Title: Plasmodium falciparum PF3D7_1211400 (Heat shock protein DNAJ homologue Pfj4)

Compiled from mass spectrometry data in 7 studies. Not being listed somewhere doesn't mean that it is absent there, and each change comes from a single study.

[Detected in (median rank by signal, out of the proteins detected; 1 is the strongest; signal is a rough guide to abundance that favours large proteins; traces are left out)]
  gametocytes — #240 of 4300 (1 study)
  cultured cells — #230 of 3800 (2 studies, 95 to 360)
  asexual blood stage (Plasmodium falciparum with Homo sapiens) — #430 of 5900 (1 study)
  stage V gametocytes — #340 of 2300 (1 study)
  cultured cells (Plasmodium falciparum with Homo sapiens) — #620 of 2500 (1 study)

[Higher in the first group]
  GID1 knockout vs wild type — Plasmodium falciparum parasites in cultured human red blood cells, whole cell lysate — 1.7× (n=5)

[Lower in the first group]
  DPL deletion vs wild type, day 9 — Plasmodium falciparum IGP2 gametocytes in cultured human red blood cells — 1.5× (n=4)

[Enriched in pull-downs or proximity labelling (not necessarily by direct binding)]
  PHD2-GFP pull-down vs control beads — GFP-trap pull-downs from nuclear extract of mixed-stage asexual Plasmodium falciparum 3D7 parasites — 3.7× (n=4)
  BDP1-GFP pull-down vs control beads — GFP-trap pull-downs from nuclear extract of mixed-stage asexual Plasmodium falciparum 3D7 parasites — 3.4× (n=4)
  PF3D7_1225200-GFP pull-down vs control beads — GFP-trap pull-downs from nuclear extract of mixed-stage asexual Plasmodium falciparum 3D7 parasites — 5.9× (n=4)
  PF3D7_1451200-GFP pull-down vs control beads — GFP-trap pull-downs from nuclear extract of mixed-stage asexual Plasmodium falciparum 3D7 parasites — 3.9× (n=4)
  H2A.Z heptaacetylated peptide vs unmodified peptide — histone H2A.Z tail peptide pull-downs from nuclear extract of mixed-stage asexual Plasmodium falciparum 3D7 parasites — 2.9× (n=6)
  Md1-TurboID with biotin vs untagged wild type — streptavidin pull-downs from Plasmodium falciparum NF54 gametocytes — 2.5× (n=3)